== asparagine synthase (glutamine-hydrolyzing) (PF3D7_0309500), Plasmodium falciparum ==

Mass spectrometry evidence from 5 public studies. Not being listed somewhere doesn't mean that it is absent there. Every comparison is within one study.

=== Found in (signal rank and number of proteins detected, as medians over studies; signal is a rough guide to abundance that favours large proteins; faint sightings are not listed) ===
asexual blood stage (Plasmodium falciparum with Homo sapiens) — #400 of 5900 (1 study)
stage V gametocytes — #270 of 2300 (1 study)
cultured cells — #590 of 3800 (2 studies, 550 to 640)
cultured cells (Plasmodium falciparum with Homo sapiens) — #590 of 2500 (1 study)
gametocytes — #840 of 4300 (1 study)